**FUN30 – ATP-dependent helicase FUN30, Saccharomyces cerevisiae [P31380]**

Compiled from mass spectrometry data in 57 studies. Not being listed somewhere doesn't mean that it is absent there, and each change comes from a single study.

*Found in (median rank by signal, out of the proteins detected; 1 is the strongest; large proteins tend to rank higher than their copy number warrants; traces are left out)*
cultured cells — #1500 of 3500 (50 studies, middle half 1100 to 2000)

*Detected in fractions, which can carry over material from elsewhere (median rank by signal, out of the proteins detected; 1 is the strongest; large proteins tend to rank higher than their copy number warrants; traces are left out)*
cultured cells, chromatin — #420 of 4300 (2 studies, 280 to 560)
cultured cells, crude membranes — #610 of 3500 (1 study)
cultured cells, 78,000 g pellet — #790 of 2800 (1 study)

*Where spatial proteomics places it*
nucleus — yeast cells

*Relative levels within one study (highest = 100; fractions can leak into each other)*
fractions of cultured cells: crude membranes 100, whole 82, carbonate-washed membranes 69, ER membranes, Rtn1 immunoisolation 50
fractions of cultured cells: 78,000 g pellet 100, cytosol 62, 24,000 g pellet 58, 12,000 g pellet 44, down to 6,000 g pellet 38

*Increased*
2 h recovery vs YPE growth, wild type, in Saccharomyces cerevisiae cells: 1.9-fold (n=3)

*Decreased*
46 °C for 30 min vs 25 °C, in soluble fraction of Saccharomyces cerevisiae cultures: 3-fold (n=3)
glycerol-evolved clones vs parental strain, grown in the glycerol evolution medium, in diploid wine yeast Saccharomyces cerevisiae cultures grown in the glycerol evolution medium (glycerol, phenylalanine, threonine): 2-fold (n=3)
ethanol vs glucose as carbon source, wild type, in Saccharomyces cerevisiae cells: 2.2-fold (n=4)

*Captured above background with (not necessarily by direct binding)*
GFP-Sgt1 pull-down vs GFP alone, at 30 °C, in anti-GFP pull-downs from Saccharomyces cerevisiae cells expressing GFP or GFP-Sgt1: 3-fold (n=4)
GFP-Sgt1 pull-down vs GFP alone, after heat shock at 42 °C for 30 min, in anti-GFP pull-downs from Saccharomyces cerevisiae cells expressing GFP or GFP-Sgt1: 2.4-fold (n=4)

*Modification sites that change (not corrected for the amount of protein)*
S19 phosphorylation (P31380): rapamycin for 1 h vs untreated, in npr1 deletion cells, in Saccharomyces cerevisiae cells grown in synthetic dextrose complete medium: 1.6-fold lower (n=3)
S20 phosphorylation (P31380): rapamycin for 1 h vs untreated, in npr1 deletion cells, in Saccharomyces cerevisiae cells grown in synthetic dextrose complete medium: 1.8-fold lower (n=3)
S20 phosphorylation (P31380): starvation vs exponential growth, in Saccharomyces cerevisiae BY4741 cells: quantified only in Exponential (n=2)
S26 phosphorylation (P31380): nitrogen starvation vs exponential growth, wild type, in Saccharomyces cerevisiae wild-type cells grown in synthetic dextrose complete medium: 1.8-fold lower (n=6)
S27 phosphorylation (P31380): rapamycin for 1 h vs untreated, in npr1 deletion cells, in Saccharomyces cerevisiae cells grown in synthetic dextrose complete medium: 1.8-fold lower (n=3)
S27 phosphorylation (P31380): nitrogen starvation vs exponential growth, wild type, in Saccharomyces cerevisiae wild-type cells grown in synthetic dextrose complete medium: 2.2-fold lower (n=6)
S27 phosphorylation (P31380): starvation vs exponential growth, in Saccharomyces cerevisiae BY4741 cells: quantified only in Exponential (n=2)
S28 phosphorylation (P31380): rapamycin for 1 h vs untreated, in npr1 deletion cells, in Saccharomyces cerevisiae cells grown in synthetic dextrose complete medium: 1.9-fold lower (n=3)
S28 phosphorylation (P31380): heat shock vs exponential growth, both untreated, in Saccharomyces cerevisiae cells grown in SD medium: quantified only in heat shock untreated (n=3)
S28 phosphorylation (P31380): starvation vs exponential growth, in Saccharomyces cerevisiae BY4741 cells: quantified only in Exponential (n=2)
S4 phosphorylation (P31380): nitrogen starvation vs exponential growth, wild type, in Saccharomyces cerevisiae wild-type cells grown in synthetic dextrose complete medium: 1.6-fold higher (n=6)
S451 phosphorylation (P31380): 8 days of starvation vs exponential growth, both untreated, in Saccharomyces cerevisiae cells grown in SD medium: 3.9-fold lower (n=3)
S451 phosphorylation (P31380): heat shock vs exponential growth, both untreated, in Saccharomyces cerevisiae cells grown in SD medium: 1.7-fold lower (n=3)
S567 phosphorylation (P31380): rapamycin for 1 h vs untreated, in npr1 deletion cells, in Saccharomyces cerevisiae cells grown in synthetic dextrose complete medium: 1.8-fold higher (n=3)
S6 phosphorylation (P31380): 8 days of starvation vs exponential growth, both untreated, in Saccharomyces cerevisiae cells grown in SD medium: quantified only in exponential untreated (n=3)
S6 phosphorylation (P31380): starvation vs exponential growth, in Saccharomyces cerevisiae BY4741 cells: quantified only in Exponential (n=2)
S98 phosphorylation (P31380): nitrogen starvation vs exponential growth, wild type, in Saccharomyces cerevisiae wild-type cells grown in synthetic dextrose complete medium: 2.1-fold lower (n=6)
T131 phosphorylation (P31380): rim15 deletion vs wild type, both treated with rapamycin for 1 h, in Saccharomyces cerevisiae cells grown in synthetic dextrose complete medium: 2.5-fold lower (n=3)
T131 phosphorylation (P31380): rapamycin for 1 h vs untreated, in npr1 deletion cells, in Saccharomyces cerevisiae cells grown in synthetic dextrose complete medium: 2.2-fold higher (n=3)
T131 phosphorylation (P31380): nitrogen starvation vs exponential growth, wild type, in Saccharomyces cerevisiae wild-type cells grown in synthetic dextrose complete medium: 1.7-fold higher (n=6)
T131 phosphorylation (P31380): starvation vs exponential growth, in Saccharomyces cerevisiae BY4741 cells: 2.2-fold higher (n=2)
T455 phosphorylation (P31380): rapamycin for 1 h vs untreated, in npr1 deletion cells, in Saccharomyces cerevisiae cells grown in synthetic dextrose complete medium: 3.2-fold higher (n=3)
T455 phosphorylation (P31380): nitrogen starvation vs exponential growth, wild type, in Saccharomyces cerevisiae wild-type cells grown in synthetic dextrose complete medium: 1.9-fold higher (n=6)